# transmembrane and coiled-coil domain family 1 (TMCC1) in Sus scrofa

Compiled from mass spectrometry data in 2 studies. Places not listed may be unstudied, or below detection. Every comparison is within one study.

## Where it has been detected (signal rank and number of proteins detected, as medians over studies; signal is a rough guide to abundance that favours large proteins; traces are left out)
- pancreatic ductal organoids [rank 5700 of 8300 (1 study)]

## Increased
- 6 months vs 0 months old, large-body Lijiang pigs, in longissimus dorsi muscle of large-body Lijiang pigs: 2.3x (n=3)
- 6 months vs 0 months old, small-body Lijiang pigs, in longissimus dorsi muscle of small-body Lijiang pigs: 1.8x (n=3)